## RHTO_04957 (Long-chain acyl-CoA synthetase) in Rhodotorula toruloides [M7WW26]

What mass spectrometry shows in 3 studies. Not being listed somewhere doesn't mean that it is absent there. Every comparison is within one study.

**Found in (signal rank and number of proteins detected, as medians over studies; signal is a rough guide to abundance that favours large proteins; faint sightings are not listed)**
• cultured cells | rank 920 of 3000 (2 studies, 660 to 1200)

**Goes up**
• xylose vs glucose as sole carbon source — Rhodotorula toruloides CBS 14 cells grown in batch bioreactor cultures under nitrogen limitation — 2.6-fold (n=3)
• xylose vs glucose as carbon source, exponential phase — Rhodotorula toruloides CCT 7815 cells grown in batch bioreactors in chemically defined mineral medium — 14-fold (n=2)

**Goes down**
• adapted strain with 20 mmol/L H2O2 (171 h) vs parental strain without H2O2 (168 h), both in late stationary phase — Rhodotorula toruloides cells grown on xylose in batch bioreactors — 2.2-fold (n=3)